Title: At1g69340 ((thale cress) hypothetical protein), Arabidopsis thaliana

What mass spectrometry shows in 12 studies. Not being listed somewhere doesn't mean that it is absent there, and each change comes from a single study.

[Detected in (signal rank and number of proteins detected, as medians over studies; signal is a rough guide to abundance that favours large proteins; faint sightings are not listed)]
  seed | no. 1800 of 7800 (1 study)
  seedling | no. 2000 of 5400 (4 studies, 1600 to 3800)
  leaf epidermis | no. 1800 of 3700 (1 study)
  root | no. 3100 of 6600 (3 studies, 2700 to 3300)
  whole plant | no. 4300 of 8500 (2 studies, 4200 to 4400)

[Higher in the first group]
  Arabidopsis thaliana Col-0 plants; nitrogen starvation vs control with nitrogen: 1.6-fold (n=4)
  Arabidopsis thaliana plants; carbon starvation vs control with carbon, in atg5 knockout: 3.7-fold (n=4)
  Arabidopsis thaliana plants; nitrogen starvation vs control with nitrogen, in atg5 knockout: 2.2-fold (n=4)
  Arabidopsis thaliana plants; nitrogen starvation vs control with nitrogen, in atg7 knockout: 2.1-fold (n=4)
  Arabidopsis thaliana plants; nitrogen starvation vs control with nitrogen, in atg8 nine-gene mutant: 2.2-fold (n=4)

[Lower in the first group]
  whole seedlings of Arabidopsis thaliana Col-0 grown 3 days in the dark; 72 h white light vs 0 h (etiolated): 1.6-fold (n=3)

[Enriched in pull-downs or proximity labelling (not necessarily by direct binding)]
  streptavidin pull-downs from roots of Arabidopsis thaliana seedlings fed biotin; CASP1-TurboID vs cytosolic TurboID: 13-fold (n=3)